**Sus scrofa F2Z5K9 (Histone domain-containing protein)**

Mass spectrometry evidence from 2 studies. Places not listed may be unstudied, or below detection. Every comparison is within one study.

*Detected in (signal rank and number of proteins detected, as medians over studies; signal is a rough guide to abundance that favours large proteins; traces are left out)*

* proximal colon  no. 12 of 3500 (1 study)
* distal colon  no. 16 of 3200 (1 study)
* jejunum  no. 24 of 3500 (1 study)
* cecum  no. 25 of 3500 (1 study)
* bladder urothelium  no. 10 of 490 (1 study)
* duodenum  no. 45 of 3500 (1 study)
* ileum  no. 69 of 3300 (1 study)
* stomach pylorus  no. 150 of 3000 (1 study)